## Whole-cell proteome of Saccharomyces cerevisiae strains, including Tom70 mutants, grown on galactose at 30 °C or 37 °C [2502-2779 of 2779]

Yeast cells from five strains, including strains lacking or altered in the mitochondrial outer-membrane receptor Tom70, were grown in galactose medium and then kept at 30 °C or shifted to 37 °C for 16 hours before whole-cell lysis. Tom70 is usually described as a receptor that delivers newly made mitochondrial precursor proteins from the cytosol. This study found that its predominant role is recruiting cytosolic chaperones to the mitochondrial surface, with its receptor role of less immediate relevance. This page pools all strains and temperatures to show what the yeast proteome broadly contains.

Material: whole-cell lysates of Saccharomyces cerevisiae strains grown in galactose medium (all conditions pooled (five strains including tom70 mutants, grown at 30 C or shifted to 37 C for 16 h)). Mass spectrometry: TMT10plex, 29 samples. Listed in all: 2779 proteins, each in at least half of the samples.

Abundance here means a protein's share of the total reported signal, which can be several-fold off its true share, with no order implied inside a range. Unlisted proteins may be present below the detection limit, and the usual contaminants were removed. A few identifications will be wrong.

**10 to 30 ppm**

| gene | description |
| --- | --- |
| ADA2 | SAGA complex subunit ADA2 |
| AIM19 | Altered inheritance of mitochondria protein 19, mitochondrial |
| AKR1 | Palmitoyltransferase AKR1 |
| APA2 | Diadenosine 5',5'''-P1,P4-tetraphosphate phosphorylase 2 |
| APT2 | Adenine phosphoribosyltransferase 2 |
| ARG2 | Amino-acid acetyltransferase, mitochondrial |
| ATG11 | Autophagy-related protein 11 |
| ATG33 | Autophagy-related protein 33 |
| ATH1 | Periplasmic acid trehalase ATH1 |
| ATM1 | Iron-sulfur clusters transporter ATM1, mitochondrial |
| ATO3 | Ammonia transport outward protein 3 |
| ATP23 | Mitochondrial inner membrane protease ATP23 |
| BCK2 | Protein BCK2 |
| BNI1 | Protein BNI1 |
| BNI4 | Protein BNI4 |
| BPT1 | Bile pigment transporter 1 |
| BRN1 | Condensin complex subunit 2 |
| BRR2 | Pre-mRNA-splicing helicase BRR2 |
| BSP1 | F-actin capping regulator BSP1 |
| BUD2 | Inhibitory regulator protein BUD2/CLA2 |
| BUD22 | Bud site selection protein 22 |
| BUD27 | Bud site selection protein 27 |
| BUD3 | Bud site selection protein 3 |
| BUD6 | Bud site selection protein 6 |
| BUL2 | Ubiquitin ligase-binding protein BUL2 |
| CDC123 | Translation initiation factor eIF2 assembly protein |
| CDC14 | Tyrosine-protein phosphatase CDC14 |
| CDC25 | Cell division control protein 25 |
| CDC36 | General negative regulator of transcription subunit 2 |
| CDC9 | DNA ligase 1 |
| CHS1 | Chitin synthase 1 |
| CLA4 | Serine/threonine-protein kinase CLA4 |
| COA3 | Cytochrome c oxidase assembly factor 3, mitochondrial |
| COG4 | Conserved oligomeric Golgi complex subunit 4 |
| COG5 | Conserved oligomeric Golgi complex subunit 5 |
| COG8 | Conserved oligomeric Golgi complex subunit 8 |
| COT1 | Vacuolar zinc transporter COT1 |
| CST6 | ATF/CREB activator 2 |
| CTK1 | CTD kinase subunit alpha |
| CTM1 | Cytochrome c lysine N-methyltransferase 1 |
| CTR1 | Copper transport protein CTR1 |
| CWC21 | Pre-mRNA-splicing factor CWC21 |
| DSS1 | Exoribonuclease II, mitochondrial |
| DUN1 | DNA damage response protein kinase DUN1 |
| ECM15 | UPF0045 protein ECM15 |
| ECM25 | Protein ECM25 |
| ELP4 | Elongator complex protein 4 |
| ELP6 | Elongator complex protein 6 |
| EMI1 | Early meiotic induction protein 1 |
| ERP4 | Protein ERP4 |
| ERV2 | FAD-linked sulfhydryl oxidase ERV2 |
| FAB1 | 1-phosphatidylinositol 3-phosphate 5-kinase FAB1 |
| FAU1 | 5-formyltetrahydrofolate cyclo-ligase |
| FCP1 | RNA polymerase II subunit A C-terminal domain phosphatase |
| FLC1 | Flavin carrier protein 1 |
| FMN1 | Riboflavin kinase |
| FRQ1 | Calcium-binding protein NCS-1 |
| FYV10 | GID complex subunit 9 |
| FYV8 | Protein FYV8 |
| GIP3 | GLC7-interacting protein 3 |
| GIS4 | Protein GIS4 |
| GNT1 | Glucose N-acetyltransferase 1 |
| GPI12 | N-acetylglucosaminyl-phosphatidylinositol de-N-acetylase |
| GPI8 | GPI-anchor transamidase |
| GRE1 | Protein GRE1 |
| HPM1 | Histidine protein methyltransferase 1 |
| HRD3 | ERAD-associated E3 ubiquitin-protein ligase component HRD3 |
| HSP32/HSP33/SNO4 | Probable glutathione-independent glyoxalase HSP32 |
| HST2 | NAD-dependent protein deacetylase HST2 |
| IES2 | Ino eighty subunit 2 |
| IFM1 | Translation initiation factor IF-2, mitochondrial |
| INM2 | Inositol monophosphatase 2 |
| ISW2 | ISWI chromatin-remodeling complex ATPase ISW2 |
| ITC1 | Imitation switch two complex protein 1 |
| ITR2 | Myo-inositol transporter 2 |
| JIP4 | Uncharacterized protein JIP4 |
| KAP120 | Importin beta-like protein KAP120 |
| KCS1 | Inositol hexakisphosphate kinase 1 |
| KKQ8 | Probable serine/threonine-protein kinase KKQ8 |
| LAC1 | Ceramide synthase LAC1 |
| LAM6 | Membrane-anchored lipid-binding protein LAM6 |
| LGE1 | Transcriptional regulatory protein LGE1 |
| LST8 | Target of rapamycin complex subunit LST8 |
| MAD2 | Mitotic spindle checkpoint component MAD2 |
| MAL12/MAL32 | Alpha-glucosidase MAL12 |
| MDL2 | ATP-dependent permease MDL2, mitochondrial |
| MDS3 | Negative regulator of sporulation MDS3 |
| MED2 | Mediator of RNA polymerase II transcription subunit 2 |
| MET14 | Adenylyl-sulfate kinase |
| MET4 | Transcriptional activator of sulfur metabolism MET4 |
| MFB1 | Mitochondrial F-box protein MFB1 |
| MGR1 | Mitochondrial inner membrane i-AAA protease supercomplex subunit MGR1 |
| MLP2 | Protein MLP2 |
| MNS1 | Endoplasmic reticulum mannosyl-oligosaccharide 1,2-alpha-mannosidase |
| MOB1 | DBF2 kinase activator protein MOB1 |
| MPT5 | Suppressor protein MPT5 |
| MRF1 | Peptide chain release factor 1, mitochondrial |
| MRM1 | rRNA methyltransferase 1, mitochondrial |
| MRPL49 | Large ribosomal subunit protein bL21m |
| MRPS12 | Small ribosomal subunit protein uS12m |
| MRS1 | Mitochondrial RNA-splicing protein MRS1 |
| MSE1 | Glutamate--tRNA ligase, mitochondrial |
| MUD2 | Splicing factor MUD2 |
| MYO4 | Myosin-4 |
| NAR1 | Cytosolic Fe-S cluster assembly factor NAR1 |
| NBP2 | NAP1-binding protein 2 |
| NCA2 | Nuclear control of ATPase protein 2 |
| NMD4 | Nonsense-mediated decay protein 4 |
| NRP1 | Putative RNA-binding protein involved in heterochromatin assembly |
| NTA1 | Protein N-terminal amidase |
| OCA1 | Putative tyrosine-protein phosphatase OCA1 |
| OCA5 | Oxidant-induced cell-cycle arrest protein 5 |
| OCH1 | Initiation-specific alpha-1,6-mannosyltransferase |
| OMA1 | Mitochondrial metalloendopeptidase OMA1 |
| OPY1 | Pleckstrin homology domain protein OPY1 |
| PAN6 | Pantoate--beta-alanine ligase |
| PCF11 | Protein PCF11 |
| PEP5 | E3 ubiquitin-protein ligase PEP5 |
| PET117 | Protein PET117, mitochondrial |
| PEX1 | Peroxisomal ATPase PEX1 |
| PHA2 | Probable prephenate dehydratase |
| PHO2 | Regulatory protein PHO2 |
| PIB2 | Glutamine sensor PIB2 |
| PNS1 | Protein PNS1 |
| POC4 | Proteasome chaperone 4 |
| POF1 | Nicotinamide mononucleotide adenylyltransferase |
| POL3 | DNA polymerase delta catalytic subunit |
| POP5 | Ribonuclease P/MRP protein subunit POP5 |
| POP7 | Ribonucleases P/MRP protein subunit POP7 |
| POX1 | Acyl-coenzyme A oxidase |
| PRI1 | DNA primase small subunit |
| PRI2 | DNA primase large subunit |
| PTP1 | Tyrosine-protein phosphatase 1 |
| RAD3 | General transcription and DNA repair factor IIH helicase subunit XPD/RAD3 |
| RBS1 | RNA-binding suppressor of PAS kinase protein 1 |
| REP2 | Partitioning protein REP2 |
| RGR1 | Mediator of RNA polymerase II transcription subunit 14 |
| RHO2 | GTP-binding protein RHO2 |
| RIF1 | Telomere length regulator protein RIF1 |
| RMD5 | E3 ubiquitin-protein ligase RMD5 |
| RNA14 | mRNA 3'-end-processing protein RNA14 |
| ROD1 | Protein ROD1 |
| RPC37 | DNA-directed RNA polymerase III subunit RPC5 |
| RPM2 | Ribonuclease P protein component, mitochondrial |
| RQT4 | RQC trigger complex subunit RQT4 |
| RSC1 | Chromatin structure-remodeling complex subunit RSC1 |
| RSM26 | Small ribosomal subunit protein mS42 |
| RTR1 | RNA polymerase II subunit B1 CTD phosphatase RTR1 |
| SAM3 | S-adenosylmethionine permease SAM3 |
| SAP30 | Transcriptional regulatory protein SAP30 |
| SCW11 | Probable family 17 glucosidase SCW11 |
| SCY1 | Protein kinase-like protein SCY1 |
| SDH6 | Succinate dehydrogenase assembly factor 1, mitochondrial |
| SDO1 | Ribosome maturation protein SDO1 |
| SEA4 | SEH-associated protein 4 |
| SEC15 | Exocyst complex component SEC15 |
| SEC20 | Protein transport protein SEC20 |
| SEC39 | Protein transport protein SEC39 |
| SEN1 | Helicase SEN1 |
| SET3 | SET domain-containing protein 3 |
| SIP2 | SNF1 protein kinase subunit beta-2 |
| SIP5 | Protein SIP5 |
| SML1 | Ribonucleotide reductase inhibitor protein SML1 |
| SMX2 | Small nuclear ribonucleoprotein G |
| SNL1 | HSP70 co-chaperone SNL1 |
| SOP4 | Protein SOP4 |
| SPB4 | ATP-dependent rRNA helicase SPB4 |
| SPC110 | Spindle pole body component 110 |
| SPC19 | DASH complex subunit SPC19 |
| SPE4 | Spermine synthase SPE4 |
| SPO14 | Phospholipase D1 |
| SPS100 | Sporulation-specific wall maturation protein |
| SRB5 | Mediator of RNA polymerase II transcription subunit 18 |
| SSK1 | Osmolarity two-component system protein SSK1 |
| SSK2 | MAP kinase kinase kinase SSK2 |
| SSL1 | General transcription and DNA repair factor IIH subunit SSL1 |
| SSL2 | General transcription and DNA repair factor IIH helicase/translocase subunit XPB/SSL2 |
| STE13 | Dipeptidyl aminopeptidase A |
| SWA2 | Auxilin-like clathrin uncoating factor SWA2 |
| SWC4 | SWR1-complex protein 4 |
| SYF1 | Pre-mRNA-splicing factor SYF1 |
| TAF4 | Transcription initiation factor TFIID subunit 4 |
| TAH18 | NADPH-dependent diflavin oxidoreductase 1 |
| TAO3 | Cell morphogenesis protein PAG1 |
| TFC4 | Transcription factor tau 131 kDa subunit |
| TGL3 | Triacylglycerol lipase 3 |
| THI6 | Thiamine biosynthetic bifunctional enzyme |
| TIM21 | Mitochondrial import inner membrane translocase subunit TIM21 |
| TMA16 | Translation machinery-associated protein 16 |
| TMA23 | Protein TMA23 |
| TMC1 | AN1-type zinc finger protein TMC1 |
| TNA1 | High-affinity nicotinic acid transporter |
| TOD6/DOT6 | Transcriptional regulatory protein TOD6 |
| TOS7 | Uncharacterized membrane protein TOS7 |
| TPK2 | cAMP-dependent protein kinase type 2 |
| TPT1 | tRNA 2'-phosphotransferase |
| TRM7 | tRNA (cytidine(32)/guanosine(34)-2'-O)-methyltransferase |
| TRS31 | Trafficking protein particle complex subunit 31 |
| UBP12 | Ubiquitin carboxyl-terminal hydrolase 12 |
| UBR1 | E3 ubiquitin-protein ligase UBR1 |
| VHS2 | Protein VHS2 |
| VPS8 | Vacuolar protein sorting-associated protein 8 |
| VSB1 | Vacuolar basic amino acid transporter VSB1 |
| VTC5 | Vacuole transporter chaperone complex subunit 5 |
| YAP1801 | Clathrin coat assembly protein AP180A |
| YAP3 | AP-1-like transcription factor YAP3 |
| YBP2 | YAP1-binding protein 2 |
| YBR242W | 5'-deoxynucleotidase YBR242W |
| YCR016W | Uncharacterized protein YCR016W |
| YDC1 | Alkaline ceramidase YDC1 |
| YER079W | Uncharacterized protein YER079W |
| YFR057W | Uncharacterized protein YFR057W |
| YGL159W | Uncharacterized protein YGL159W |
| YGR201C | Putative elongation factor 1 gamma homolog |
| YGR237C | Uncharacterized protein YGR237C |
| YIL055C | Uncharacterized protein YIL055C |
| YLR149C | Uncharacterized protein YLR149C |
| YML096W | Asparagine synthetase domain-containing protein YML096W |
| YMR102C | WD repeat-containing protein YMR102C |
| YNR065C/VTH2/VTH1 | Uncharacterized membrane glycoprotein YNR065C |
| YRF1-2/YJL225C/YIL177C/… | Y' element ATP-dependent helicase protein 1 copy 2 |
| YTA6 | Probable 26S proteasome subunit YTA6 |
| YVH1 | Tyrosine-protein phosphatase YVH1 |
| ZDS2 | Protein ZDS2 |

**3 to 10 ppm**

| symbol | protein |
| --- | --- |
| AIM23 | Altered inheritance of mitochondria protein 23, mitochondrial |
| AIM39 | Altered inheritance of mitochondria protein 39, mitochondrial |
| APL1 | AP-2 complex subunit beta |
| ATG26 | Sterol 3-beta-glucosyltransferase |
| BUD23 | 18S rRNA (guanine(1575)-N(7))-methyltransferase |
| COQ3 | Ubiquinone biosynthesis O-methyltransferase, mitochondrial |
| CRZ1 | Transcriptional regulator CRZ1 |
| CTF8 | Chromosome transmission fidelity protein 8 |
| CTI6 | Histone deacetylase complex subunit CTI6 |
| DAT1 | Oligo(A)/oligo(T)-binding protein |
| ECM31 | 3-methyl-2-oxobutanoate hydroxymethyltransferase |
| ENV7 | Serine/threonine-protein kinase ENV7 |
| ESC1 | Silent chromatin protein ESC1 |
| FHL1 | Pre-rRNA-processing protein FHL1 |
| FPK1 | Flippase kinase 1 |
| FPS1 | Glycerol uptake/efflux facilitator protein |
| FTR1 | Plasma membrane iron permease |
| FUN30 | ATP-dependent helicase FUN30 |
| GEF1 | Anion/proton exchange transporter GEF1 |
| HSF1 | Heat shock transcription factor |
| HSV2 | SVP1-like protein 2 |
| IDS2 | IME2-dependent-signaling protein |
| IKS1 | Probable serine/threonine-protein kinase IKS1 |
| KIN3 | Serine/threonine-protein kinase KIN3 |
| LAA1 | AP-1 accessory protein LAA1 |
| LTE1 | Guanine nucleotide exchange factor LTE1 |
| MOT3 | Transcriptional activator/repressor MOT3 |
| MSH6 | DNA mismatch repair protein MSH6 |
| MTR2 | mRNA transport regulator MTR2 |
| MUK1 | Protein MUK1 |
| PPZ2 | Serine/threonine-protein phosphatase PP-Z2 |
| PRP22 | Pre-mRNA-splicing factor ATP-dependent RNA helicase PRP22 |
| SAN1 | Protein SAN1 |
| SIZ1 | E3 SUMO-protein ligase SIZ1 |
| SOK2 | Protein SOK2 |
| SPT20 | SAGA complex subunit SPT20 |
| SSU72 | RNA polymerase II subunit A C-terminal domain phosphatase SSU72 |
| SWI1 | SWI/SNF chromatin-remodeling complex subunit SWI1 |
| TAF1 | Transcription initiation factor TFIID subunit 1 |
| TAT1 | Valine/tyrosine/tryptophan amino-acid permease 1 |
| UBP7 | Ubiquitin carboxyl-terminal hydrolase 7 |
| UBX6 | UBX domain-containing protein 6 |
| VHS3 | Phosphopantothenoylcysteine decarboxylase subunit VHS3 |
| WTM2 | Transcriptional modulator WTM2 |
| YDL218W | Uncharacterized membrane protein YDL218W |
| YNL195C | Uncharacterized protein YNL195C |

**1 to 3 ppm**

| gene name | protein |
| --- | --- |
| EAF1 | Chromatin modification-related protein EAF1 |
| ISF1 | Increasing suppression factor 1 |
| MTC4 | Maintenance of telomere capping protein 4 |
| PCL6 | PHO85 cyclin-6 |
| PEX5 | Peroxisomal targeting signal receptor |
| PLP1 | Phosducin-like protein 1 |

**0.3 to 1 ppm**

| gene | name |
| --- | --- |
| PMD1 | Negative regulator of sporulation PMD1 |
| VID22 | Vacuolar import and degradation protein 22 |